# JEQ12_006056 Proteasome subunit alpha type-1 in Ovis aries [A0A835ZT31]

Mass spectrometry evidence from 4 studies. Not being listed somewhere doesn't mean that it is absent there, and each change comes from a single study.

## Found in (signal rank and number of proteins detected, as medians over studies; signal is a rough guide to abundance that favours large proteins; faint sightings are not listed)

- liver: rank 550 of 4800 (1 study)
- sperm: rank 190 of 580 (1 study)
- lymphatic muscle cells: rank 420 of 770 (1 study)

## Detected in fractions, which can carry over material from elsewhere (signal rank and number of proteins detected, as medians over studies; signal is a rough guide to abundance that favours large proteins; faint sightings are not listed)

- amniotic epithelial cells, microvesicle-depleted culture medium: rank 290 of 2100 (1 study)
- amniotic epithelial cells, culture medium: rank 650 of 2400 (1 study)